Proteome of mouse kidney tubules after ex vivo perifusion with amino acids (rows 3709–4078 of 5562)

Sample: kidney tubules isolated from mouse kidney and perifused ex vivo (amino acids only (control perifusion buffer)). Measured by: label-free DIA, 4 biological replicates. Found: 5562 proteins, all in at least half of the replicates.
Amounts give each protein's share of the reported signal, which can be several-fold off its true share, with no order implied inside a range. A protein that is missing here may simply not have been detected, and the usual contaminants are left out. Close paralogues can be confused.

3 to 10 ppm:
Abhd17b (Alpha/beta hydrolase domain-containing protein 17B) [Q7M759]; Acsl3 (Fatty acid CoA ligase Acsl3) [Q9CZW4]; Adissp (Adipose-secreted signaling protein) [Q9D1K7]; Aff4 (AF4/FMR2 family member 4) [Q9ESC8]; Afg2a (ATPase family gene 2 protein homolog A) [Q3UMC0]; Aftph (Aftiphilin) [Q80WT5]; Agpat2 (1-acyl-sn-glycerol-3-phosphate acyltransferase beta) [Q8K3K7]; Akap9 (A-kinase anchor protein 9) [Q70FJ1]; Alas1 (5-aminolevulinate synthase, non-specific, mitochondrial) [Q8VC19]; Alkbh5 (RNA demethylase ALKBH5) [Q3TSG4]; Als2 (Alsin) [Q920R0]; Ankrd13a (Ankyrin repeat domain-containing protein 13A) [Q80UP5]; Ap1m2 (AP-1 complex subunit mu-2) [Q9WVP1]; Ap4e1 (AP-4 complex subunit epsilon-1) [Q80V94]; Apba3 (Amyloid-beta A4 precursor protein-binding family A member 3) [O88888].
Aqr (RNA helicase aquarius) [Q8CFQ3]; Arfip2 (Arfaptin-2) [Q8K221]; Arhgap32 (Rho GTPase-activating protein 32) [Q811P8]; Arid1b (AT-rich interactive domain-containing protein 1B) [E9Q4N7]; Arid2 (AT-rich interactive domain-containing protein 2) [E9Q7E2]; Arl3 (ADP-ribosylation factor-like protein 3) [Q9WUL7]; Asdurf (Asnsd1 upstream reading frame) [A0A494BB10]; Asrgl1 (Isoaspartyl peptidase/L-asparaginase) [Q8C0M9]; Atg5 (Autophagy protein 5) [Q99J83]; Atg9a (Autophagy-related protein 9A) [Q68FE2]; Atp2a3 (Sarcoplasmic/endoplasmic reticulum calcium ATPase 3) [Q64518]; Atp6ap1 (V-type proton ATPase subunit S1) [Q9R1Q9]; Basp1 (Brain acid soluble protein 1) [Q91XV3]; Bcas3 (BCAS3 microtubule associated cell migration factor) [Q8CCN5]; Bcl7a (B-cell CLL/lymphoma 7 protein family member A) [Q9CXE2].
Bcr (Breakpoint cluster region protein) [Q6PAJ1]; Bgn (Biglycan) [P28653]; Bles03 (UPF0696 protein C11orf68 homolog) [Q8VD62]; Bloc1s3 (Biogenesis of lysosome-related organelles complex 1 subunit 3) [Q5U5M8]; Bnip3 (BCL2/adenovirus E1B 19 kDa protein-interacting protein 3) [O55003]; Brd3 (Bromodomain-containing protein 3) [Q8K2F0]; C1galt1c1 (C1GALT1-specific chaperone 1) [Q9JMG2]; Cad (Multifunctional protein CAD) [B2RQC6]; Camk2g (Calcium/calmodulin-dependent protein kinase type II subunit gamma) [Q923T9]; Cast (Calpastatin) [P51125]; Cav2 (Caveolin-2) [Q9WVC3]; Cd99l2 (CD99 antigen-like protein 2) [Q8BIF0]; Cdcp1 (CUB domain-containing protein 1) [Q5U462]; Cdk9 (Cyclin-dependent kinase 9) [Q99J95]; Cdkn2aip (CDKN2A-interacting protein) [Q8BI72].
Cetn3 (Centrin-3) [O35648]; Cggbp1 (CGG triplet repeat-binding protein 1) [Q8BHG9]; Chchd2 (Coiled-coil-helix-coiled-coil-helix domain-containing protein 2) [Q9D1L0]; Chmp4c (Charged multivesicular body protein 4c) [Q9D7F7]; Ciao2b (Cytosolic iron-sulfur assembly component 2B) [Q9D187]; Ckap5 (Cytoskeleton-associated protein 5) [A2AGT5]; Ckb (Creatine kinase B-type) [Q04447]; Clasp1 (CLIP-associating protein 1) [Q80TV8]; Clcn4 (H(+)/Cl(-) exchange transporter 4) [Q61418]; Cnbp (CCHC-type zinc finger nucleic acid binding protein) [P53996]; Coa6 (Cytochrome c oxidase assembly factor 6 homolog) [Q8BGD8]; Cog3 (Conserved oligomeric Golgi complex subunit 3) [Q8CI04]; Cog6 (Conserved oligomeric Golgi complex subunit 6) [Q8R3I3]; Cog7 (Conserved oligomeric Golgi complex subunit 7) [Q3UM29]; Colgalt1 (Procollagen galactosyltransferase 1) [Q8K297].
Cops8 (COP9 signalosome complex subunit 8) [Q8VBV7]; Coq8b (Atypical kinase COQ8B, mitochondrial) [Q566J8]; Cp (Ceruloplasmin) [Q61147]; Cspg4 (Chondroitin sulfate proteoglycan 4) [Q8VHY0]; Ctcf (Transcriptional repressor CTCF) [Q61164]; Ctdsp1 (Carboxy-terminal domain RNA polymerase II polypeptide A small phosphatase 1) [P58466]; Ctps2 (CTP synthase 2) [P70303]; Cul4b (Cullin-4B) [A2A432]; Cwc15 (Spliceosome-associated protein CWC15 homolog) [Q9JHS9]; Cwh43 (PGAP2-interacting protein) [Q91YL7]; Cyld (Ubiquitin carboxyl-terminal hydrolase CYLD) [Q80TQ2]; Cyp24a1 (1,25-dihydroxyvitamin D(3) 24-hydroxylase, mitochondrial) [Q64441]; Ddx27 (Probable ATP-dependent RNA helicase DDX27) [Q921N6]; Ddx41 (Probable ATP-dependent RNA helicase DDX41) [Q91VN6]; Dennd6a (Protein DENND6A) [Q8BH65].
Dhx16 (RNA helicase) [G3X8X0]; Diaph2 (Protein diaphanous homolog 2) [O70566]; Dis3 (Exosome complex exonuclease RRP44) [Q9CSH3]; Dnajb2 (DnaJ homolog subfamily B member 2) [Q9QYI5]; Dnajc30 (DnaJ homolog subfamily C member 30, mitochondrial) [P59041]; Dpy30 (Protein dpy-30 homolog) [Q99LT0]; Drosha (Ribonuclease 3) [Q5HZJ0]; Dsg3 (Desmoglein-3) [O35902]; Dus2 (tRNA-dihydrouridine(20) synthase [NAD(P)+]-like) [Q9D7B1]; Dut (Deoxyuridine 5'-triphosphate nucleotidohydrolase) [Q9CQ43]; Dyrk1a (Dual specificity tyrosine-phosphorylation-regulated kinase 1A) [Q61214]; Ece1 (Endothelin-converting enzyme 1) [Q4PZA2]; Edem3 (ER degradation-enhancing alpha-mannosidase-like protein 3) [Q2HXL6]; Eif2b1 (Translation initiation factor eIF2B subunit alpha) [Q99LC8]; Eif2b4 (Translation initiation factor eIF2B subunit delta) [Q61749].
Eml4 (Echinoderm microtubule-associated protein-like 4) [Q3UMY5]; Epm2aip1 (EPM2A-interacting protein 1) [Q8VEH5]; Erbin (Erbin) [Q80TH2]; Erlec1 (Endoplasmic reticulum lectin 1) [Q8VEH8]; Exoc5 (Exocyst complex component 5) [Q3TPX4]; Exoc6b (Exocyst complex component 6B) [A6H5Z3]; Exosc6 (Exosome complex component MTR3) [Q8BTW3]; Fabp5 (Fatty acid-binding protein 5) [Q05816]; Fads1 (Acyl-CoA (8-3)-desaturase) [Q920L1]; Fam120c (Constitutive coactivator of PPAR-gamma-like protein 2) [Q8C3F2]; Fbxo6 (F-box only protein 6) [Q9QZN4]; Fen1 (Flap endonuclease 1) [P39749]; Ferry3 (FERRY endosomal RAB5 effector complex subunit 3) [Q91YN0]; Fgd4 (FYVE, RhoGEF and PH domain-containing protein 4) [Q91ZT5]; Fkbp15 (FK506-binding protein 15) [Q6P9Q6].
Fndc3a (Fibronectin type-III domain-containing protein 3A) [Q8BX90]; Fpgs (Folylpolyglutamate synthase, mitochondrial) [P48760]; Ftsj3 (pre-rRNA 2'-O-ribose RNA methyltransferase FTSJ3) [Q9DBE9]; G6pc1 (Glucose-6-phosphatase catalytic subunit 1) [P35576]; Gabpa (GA-binding protein alpha chain) [Q00422]; Gale (UDP-glucose 4-epimerase) [Q8R059]; Galk2 (N-acetylgalactosamine kinase) [Q68FH4]; Galnt7 (N-acetylgalactosaminyltransferase 7) [Q80VA0]; Gamt (Guanidinoacetate N-methyltransferase) [O35969]; Gatad2a (Transcriptional repressor p66 alpha) [Q8CHY6]; Gatad2b (Transcriptional repressor p66-beta) [Q8VHR5]; Gda (Guanine deaminase) [Q9R111]; Gdi1 (Rab GDP dissociation inhibitor alpha) [P50396]; Glrx5 (Glutaredoxin-related protein 5, mitochondrial) [Q80Y14]; Golga7 (Golgin subfamily A member 7) [Q91W53].
Gorasp1 (Golgi reassembly-stacking protein 1) [Q91X51]; Gpt2 (Alanine aminotransferase 2) [Q8BGT5]; Gramd1b (Protein Aster-B) [Q80TI0]; Grcc10 (Protein C10) [O35127]; Gtf2f2 (General transcription factor IIF subunit 2) [Q8R0A0]; Gtf3c1 (General transcription factor 3C polypeptide 1) [Q8K284]; Gtpbp8 (GTP-binding protein 8) [Q9CY28]; H2-L (H-2 class I histocompatibility antigen, L-D alpha chain) [P01897]; Hdac2 (Histone deacetylase 2) [P70288]; Herpud1 (Homocysteine-responsive endoplasmic reticulum-resident ubiquitin-like domain member 1 protein) [Q9JJK5]; Hikeshi (Protein Hikeshi) [Q9DD02]; Hmox1 (Heme oxygenase 1) [P14901]; Hnrnpdl (Heterogeneous nuclear ribonucleoprotein D-like) [Q9Z130]; Hsd3b2 (3 beta-hydroxysteroid dehydrogenase/Delta 5-->4-isomerase type 2) [P26149]; Idi1 (Isopentenyl-diphosphate Delta-isomerase 1) [P58044].
Ifitm2 (Interferon-induced transmembrane protein 2) [Q99J93]; Igkc (Immunoglobulin kappa constant) [P01837]; Igsf11 (Immunoglobulin superfamily member 11) [P0C673]; Igtp (Immunity-related GTPase family M protein 3) [Q9DCE9]; Iigp1 (Interferon-inducible GTPase 1) [Q9QZ85]; Ipo11 (Importin-11) [Q8K2V6]; Irf2bp2 (Interferon regulatory factor 2-binding protein 2) [E9Q1P8]; Irgq (Immunity-related GTPase family Q protein) [Q8VIM9]; Itfg1 (T-cell immunomodulatory protein) [Q99KW9]; Itgb5 (Integrin beta-5) [O70309]; Itsn1 (Intersectin-1) [Q9Z0R4]; Jak1 (Tyrosine-protein kinase JAK1) [P52332]; Kank2 (KN motif and ankyrin repeat domain-containing protein 2) [Q8BX02]; Kbtbd11 (Kelch repeat and BTB domain-containing protein 11) [Q8BNW9]; Kcnk5 (Potassium channel TASK2) [Q9JK62].
Kdsr (3-ketodihydrosphingosine reductase) [Q6GV12]; Kif16b (Kinesin-like protein KIF16B) [B1AVY7]; Kif1b (Kinesin-like protein KIF1B) [Q60575]; Kifc3 (Kinesin-like protein KIFC3) [O35231]; Lage3 (EKC/KEOPS complex subunit Lage3) [Q9CR70]; Lgals3 (Galectin-3) [P16110]; Lipe (Hormone-sensitive lipase) [P54310]; Lipt1 (Lipoyl amidotransferase LIPT1, mitochondrial) [Q8VCM4]; Lnpk (Endoplasmic reticulum junction formation protein lunapark) [Q7TQ95]; Lrrfip2 (Leucine-rich repeat flightless-interacting protein 2) [Q91WK0]; Lyn (Tyrosine-protein kinase Lyn) [P25911]; Mettl15 (12S rRNA N(4)-cytidine methyltransferase METTL15) [Q9DCL4]; Mfap1a/Mfap1b (Microfibrillar-associated protein 1A) [C0HKD8]; Micu3 (Calcium uptake protein 3, mitochondrial) [Q9CTY5]; Mms19 (MMS19 nucleotide excision repair protein homolog) [Q9D071].
Mrpl35 (Large ribosomal subunit protein bL35m) [Q9CQL6]; Mrpl55 (Large ribosomal subunit protein mL55) [Q9CZ83]; Mta1 (Metastasis-associated protein MTA1) [Q8K4B0]; Mtfmt (Methionyl-tRNA formyltransferase, mitochondrial) [Q9D799]; Mthfd1l (Monofunctional C1-tetrahydrofolate synthase, mitochondrial) [Q3V3R1]; Mtm1 (Myotubularin) [Q9Z2C5]; Mtmr12 (Myotubularin-related protein 12) [Q80TA6]; Mtmr6 (Phosphatidylinositol-3,5-bisphosphate 3-phosphatase MTMR6) [Q8VE11]; Mtmr9 (Myotubularin-related protein 9) [Q9Z2D0]; Mtss1 (Protein MTSS 1) [Q8R1S4]; Mtus1 (Microtubule-associated tumor suppressor 1 homolog) [Q5HZI1]; Mul1 (Mitochondrial ubiquitin ligase activator of NFKB 1) [Q8VCM5]; Myef2 (Myelin expression factor 2) [Q8C854]; Naa16 (N-alpha-acetyltransferase 16, NatA auxiliary subunit) [Q9DBB4]; Naa30 (N-alpha-acetyltransferase 30) [Q8CES0].
Naa35 (N-alpha-acetyltransferase 35, NatC auxiliary subunit) [Q6PHQ8]; Nat10 (RNA cytidine acetyltransferase) [Q8K224]; Nat8f2 (N-acetyltransferase family 8 member 2) [Q8CHQ9]; Ndel1 (Nuclear distribution protein nudE-like 1) [Q9ERR1]; Necap1 (Adaptin ear-binding coat-associated protein 1) [Q9CR95]; Necap2 (Adaptin ear-binding coat-associated protein 2) [Q9D1J1]; Ngef (Ephexin-1) [Q8CHT1]; Nhsl3 (NHS-like protein 3) [A2A7S8]; Niban1 (Protein Niban 1) [Q3UW53]; Niban2 (Protein Niban 2) [Q8R1F1]; Nisch (Nischarin) [Q80TM9]; Noa1 (Nitric oxide-associated protein 1) [Q9JJG9]; Nop2 (28S rRNA (cytosine-C(5))-methyltransferase) [Q922K7]; Nphs1 (Nephrin) [Q9QZS7]; Npm3 (Nucleoplasmin-3) [Q9CPP0].
Nub1 (NEDD8 ultimate buster 1) [P54729]; Nufip2 (FMR1-interacting protein NUFIP2) [Q5F2E7]; Nup58 (Nucleoporin p58/p45) [Q8R332]; Nxf1 (Nuclear RNA export factor 1) [Q99JX7]; Obp1b (Odorant-binding protein 1b) [A2AEP0]; Osbpl5 (Oxysterol-binding protein-related protein 5) [Q9ER64]; Otud7b (OTU domain-containing protein 7B) [B2RUR8]; P4ha2 (Prolyl 4-hydroxylase subunit alpha-2) [Q60716]; Pax8 (Paired box protein Pax-8) [Q00288]; Pcsk5 (Proprotein convertase subtilisin/kexin type 5) [Q04592]; Pdcd5 (Programmed cell death protein 5) [P56812]; Pde1a (Dual specificity calcium/calmodulin-dependent 3',5'-cyclic nucleotide phosphodiesterase 1A) [Q61481]; Pde8a (High affinity cAMP-specific and IBMX-insensitive 3',5'-cyclic phosphodiesterase 8A) [O88502]; Pdf (Peptide deformylase, mitochondrial) [S4R2K0]; Pelo (Protein pelota homolog) [Q80X73].
Pfkfb2 (6-phosphofructo-2-kinase/fructose-2,6-bisphosphatase 2) [P70265]; Pigt (GPI-anchor transamidase component PIGT) [Q8BXQ2]; Pip4p2 (Type 2 phosphatidylinositol 4,5-bisphosphate 4-phosphatase) [Q9CZX7]; Pitpna (Phosphatidylinositol transfer protein alpha isoform) [P53810]; Pkn1 (Serine/threonine-protein kinase N1) [P70268]; Pla2g6 (85/88 kDa calcium-independent phospholipase A2) [P97819]; Plcb3 (1-phosphatidylinositol 4,5-bisphosphate phosphodiesterase beta-3) [P51432]; Plcd1 (1-phosphatidylinositol 4,5-bisphosphate phosphodiesterase delta-1) [Q8R3B1]; Plrg1 (Pleiotropic regulator 1) [Q922V4]; Plvap (Plasmalemma vesicle-associated protein) [Q91VC4]; Pml (Protein PML) [Q60953]; Pnn (Pinin) [O35691]; Pom121 (Nuclear envelope pore membrane protein POM 121) [Q8K3Z9]; Ppm1l (Protein phosphatase 1L) [Q8BHN0]; Ppp1r10 (Serine/threonine-protein phosphatase 1 regulatory subunit 10) [Q80W00].
Ppp1r8 (Nuclear inhibitor of protein phosphatase 1) [Q8R3G1]; Ppp3ca (Protein phosphatase 3 catalytic subunit alpha) [P63328]; Ppp3cb (Serine/threonine-protein phosphatase 2B catalytic subunit beta isoform) [P48453]; Ppp4r3a (Serine/threonine-protein phosphatase 4 regulatory subunit 3A) [Q6P2K6]; Ppwd1 (Peptidylprolyl isomerase domain and WD repeat-containing protein 1) [Q8CEC6]; Pqbp1 (Polyglutamine-binding protein 1) [Q91VJ5]; Prkag2 (5'-AMP-activated protein kinase subunit gamma-2) [Q91WG5]; Prpf31 (U4/U6 small nuclear ribonucleoprotein Prp31) [Q8CCF0]; Psme3ip1 (PSME3-interacting protein) [Q91WE2]; Ptcd1 (Pentatricopeptide repeat-containing protein 1, mitochondrial) [Q8C2E4]; Ptk2b (Protein-tyrosine kinase 2-beta) [Q9QVP9]; Ptprf (Receptor-type tyrosine-protein phosphatase F) [A2A8L5]; Ptprg (Receptor-type tyrosine-protein phosphatase gamma) [Q05909]; Ptrh2 (Peptidyl-tRNA hydrolase 2, mitochondrial) [Q8R2Y8]; Pum1 (Pumilio homolog 1) [Q80U78].
Pxk (PX domain-containing protein kinase-like protein) [Q8BX57]; Pzp (Pregnancy zone protein) [Q61838]; Q5EBG8 (Uncharacterized protein C1orf50 homolog); Q6PIU9 (Uncharacterized protein FLJ45252 homolog); Q91Z58 (Uncharacterized protein C6orf132 homolog); Q9CWU4 (UPF0690 protein C1orf52 homolog); Q9D937 (Uncharacterized protein C11orf98 homolog); Rab3gap1 (Rab3 GTPase-activating protein catalytic subunit) [Q80UJ7]; Rab43 (Ras-related protein Rab-43) [Q8CG50]; Rab4b (Ras-related protein Rab-4B) [Q91ZR1]; Rad50 (DNA repair protein RAD50) [P70388]; Ranbp6 (Ran-binding protein 6) [Q8BIV3]; Rbm12 (RNA-binding protein 12) [Q8R4X3]; Rbm22 (Pre-mRNA-splicing factor RBM22) [Q8BHS3]; Rbsn (Rabenosyn-5) [Q80Y56].
Reep6 (Receptor expression-enhancing protein 6) [Q9JM62]; Rela (Transcription factor p65) [Q04207]; Reps1 (RalBP1-associated Eps domain-containing protein 1) [O54916]; Rfk (Riboflavin kinase) [Q8CFV9]; Rgl3 (Ral guanine nucleotide dissociation stimulator-like 3) [Q3UYI5]; Rgn (Regucalcin) [Q64374]; Rimoc1 (RAB7A-interacting MON1-CCZ1 complex subunit 1) [Q8BR90]; Ripk1 (Receptor-interacting serine/threonine-protein kinase 1) [Q60855]; Rnf5 (E3 ubiquitin-protein ligase RNF5) [O35445]; Rock2 (Rho-associated protein kinase 2) [P70336]; Rpa1 (Replication protein A 70 kDa DNA-binding subunit) [Q8VEE4]; Rpia (Ribose-5-phosphate isomerase) [P47968]; Rprd2 (Regulation of nuclear pre-mRNA domain-containing protein 2) [Q6NXI6]; Rps6ka4 (Ribosomal protein S6 kinase alpha-4) [Q9Z2B9]; Rufy2 (RUN and FYVE domain-containing protein 2) [Q8R4C2].
Sbf1 (Myotubularin-related protein 5) [Q6ZPE2]; Scaf11 (SR-related CTD-associated factor 11) [E9PZM7]; Scaf8 (SR-related and CTD-associated factor 8) [Q6DID3]; Sdf4 (45 kDa calcium-binding protein) [Q61112]; Sec24d (SEC24 homolog D, COPII coat complex component) [Q6NXL1]; Selenop (Selenoprotein P) [P70274]; Setd3 (Actin-histidine N-methyltransferase) [Q91WC0]; Sf3a2 (Splicing factor 3A subunit 2) [Q62203]; Sh3yl1 (SH3 domain-containing YSC84-like protein 1) [O08641]; Siae (Sialate O-acetylesterase) [P70665]; Sik3 (Serine/threonine-protein kinase SIK3) [Q6P4S6]; Sirt5 (NAD-dependent protein deacylase sirtuin-5, mitochondrial) [Q8K2C6]; Skt (Sickle tail protein) [A2AQ25]; Slc17a5 (Sialin) [Q8BN82]; Slc1a5 (Neutral amino acid transporter B(0)) [P51912].
Slc25a28 (Mitoferrin-2) [Q8R0Z5]; Slc29a1 (Equilibrative nucleoside transporter 1) [Q9JIM1]; Slc34a3 (Sodium-dependent phosphate transport protein 2C) [Q80SU6]; Slc44a1 (Choline transporter-like protein 1) [Q6X893]; Slc7a9 (b(0,+)-type amino acid transporter 1) [Q9QXA6]; Smad2 (Mothers against decapentaplegic homolog 2) [Q62432]; Smchd1 (Structural maintenance of chromosomes flexible hinge domain-containing protein 1) [Q6P5D8]; Smim24 (Small integral membrane protein 24) [Q0VG18]; Snx13 (Sorting nexin-13) [Q6PHS6]; Sp1 (Transcription factor Sp1) [O89090]; Spag7 (Sperm-associated antigen 7) [Q7TNE3]; Spin1 (Spindlin-1) [Q61142]; Srcin1 (SRC kinase signaling inhibitor 1) [Q9QWI6]; St3gal6 (Type 2 lactosamine alpha-2,3-sialyltransferase) [Q8VIB3]; Stard5 (StAR-related lipid transfer protein 5) [Q9EPQ7].
Stat1 (Signal transducer and activator of transcription 1) [P42225]; Stx6 (Syntaxin-6) [Q9JKK1]; Stxbp5 (Syntaxin-binding protein 5) [Q8K400]; Sumf2 (Inactive C-alpha-formylglycine-generating enzyme 2) [Q8BPG6]; Sun1 (SUN domain-containing protein 1) [Q9D666]; Svip (Small VCP/p97-interacting protein) [Q3UZP4]; Swap70 (Switch-associated protein 70) [Q6A028]; Sypl2 (Synaptophysin-like protein 2) [O89104]; Tanc1 (Protein TANC1) [Q0VGY8]; Tanc2 (Protein TANC2) [A2A690]; Taok3 (Serine/threonine-protein kinase TAO3) [Q8BYC6]; Tbc1d23 (TBC1 domain family member 23) [Q8K0F1]; Tdp2 (Tyrosyl-DNA phosphodiesterase 2) [Q9JJX7]; Tex2 (Testis-expressed protein 2) [Q6ZPJ0]; Tfb1m (Dimethyladenosine transferase 1, mitochondrial) [Q8JZM0].
Thumpd3 (tRNA (guanine(6)-N(2))-methyltransferase THUMP3) [P97770]; Tjp3 (Tight junction protein ZO-3) [Q9QXY1]; Tle3 (Transducin-like enhancer protein 3) [Q08122]; Tm7sf3 (Transmembrane 7 superfamily member 3) [Q9CRG1]; Tmed3 (Transmembrane emp24 domain-containing protein 3) [Q78IS1]; Tmem175 (Endosomal/lysosomal proton channel TMEM175) [Q9CXY1]; Tmem201 (Transmembrane protein 201) [A2A8U2]; Tmem209 (Transmembrane protein 209) [Q8BRG8]; Tmem259 (Membralin) [Q8CIV2]; Tmf1 (TATA element modulatory factor) [B9EKI3]; Tmsb15b2 (Thymosin beta) [A2AF31]; Tnfaip8 (Tumor necrosis factor alpha-induced protein 8) [Q921Z5]; Tns3 (Tensin-3) [Q5SSZ5]; Tor1b (Torsin-1B) [Q9ER41]; Tp53bp2 (Apoptosis-stimulating of p53 protein 2) [Q8CG79].
Tpp2 (Tripeptidyl-peptidase 2) [Q64514]; Tprn (Taperin) [A2AI08]; Trappc11 (Trafficking protein particle complex subunit 11) [B2RXC1]; Triap1 (TP53-regulated inhibitor of apoptosis 1) [Q9D8Z2]; Trip10 (Cdc42-interacting protein 4) [Q8CJ53]; Trir (Telomerase RNA component interacting RNase) [Q9D735]; Trmt112 (Multifunctional methyltransferase subunit TRM112-like protein) [Q9DCG9]; Tubb1 (Tubulin beta-1 chain) [A2AQ07]; Txndc15 (Thioredoxin domain-containing protein 15) [Q6P6J9]; U2surp (U2 snRNP-associated SURP motif-containing protein) [Q6NV83]; Ube2o ((E3-independent) E2 ubiquitin-conjugating enzyme UBE2O) [Q6ZPJ3]; Ube2z (Ubiquitin-conjugating enzyme E2 Z) [Q3UE37]; Uevld (Ubiquitin-conjugating enzyme E2 variant 3) [Q3U1V6]; Unc45a (Protein unc-45 homolog A) [Q99KD5]; Uqcc4 (Ubiquinol-cytochrome c reductase complex assembly factor 4) [Q6RUT7].
Usp30 (Ubiquitin carboxyl-terminal hydrolase 30) [Q3UN04]; Usp39 (Ubiquitin carboxyl-terminal hydrolase 39) [Q3TIX9]; Vma22 (Vacuolar ATPase assembly protein VMA22) [Q8VE99]; Vps16 (Vacuolar protein sorting-associated protein 16 homolog) [Q920Q4]; Vps33b (Vacuolar protein sorting-associated protein 33B) [P59016]; Vrk1 (Serine/threonine-protein kinase VRK1) [Q80X41]; Washc2 (WASH complex subunit 2) [Q6PGL7]; Wdr11 (WD repeat-containing protein 11) [Q8K1X1]; Wdr13 (WD repeat-containing protein 13) [Q91V09]; Wdr18 (WD repeat-containing protein 18) [Q4VBE8]; Wnk4 (Serine/threonine-protein kinase WNK4) [Q80UE6]; Wtap (Pre-mRNA-splicing regulator WTAP) [Q9ER69]; Xrcc6 (X-ray repair cross-complementing protein 6) [P23475]; Xrn1 (5'-3' exoribonuclease 1) [P97789]; Xrn2 (5'-3' exoribonuclease 2) [Q9DBR1].
Yipf6 (Protein YIPF6) [Q8BR70]; Ylpm1 (YLP motif-containing protein 1) [Q9R0I7]; Zc3h4 (Zinc finger CCCH domain-containing protein 4) [Q6ZPZ3]; Zdhhc13 (Palmitoyltransferase ZDHHC13) [Q9CWU2]; Zfand6 (AN1-type zinc finger protein 6) [Q9DCH6]; Zhx2 (Zinc fingers and homeoboxes protein 2) [Q8C0C0]; Zmat2 (Zinc finger matrin-type protein 2) [Q9CPW7]; Znf512 (Zinc finger protein 512) [Q69Z99]; Znfx1 (NFX1-type zinc finger-containing protein 1) [Q8R151]; Zpr1 (Zinc finger protein ZPR1) [Q62384].